**PA5003, GNAT family N-acetyltransferase, Pseudomonas aeruginosa**

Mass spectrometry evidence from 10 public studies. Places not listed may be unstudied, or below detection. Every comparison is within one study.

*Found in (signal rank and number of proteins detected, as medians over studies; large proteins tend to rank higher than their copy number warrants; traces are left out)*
• cultured cells (Pseudomonas aeruginosa with Pseudomonas phage WCHPA-P1) — no. 1400 of 3400 (1 study)
• cultured cells (Pseudomonas aeruginosa with Pseudomonas phage phiKZ) — no. 1500 of 3000 (2 studies)
• cultured cells — no. 1700 of 3000 (8 studies, middle half 1500 to 1800)

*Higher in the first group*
• Pseudomonas aeruginosa cultured in LB medium to early stationary phase; oxaborole-resistant mutant 10 vs wild type: 1.7× (n=4)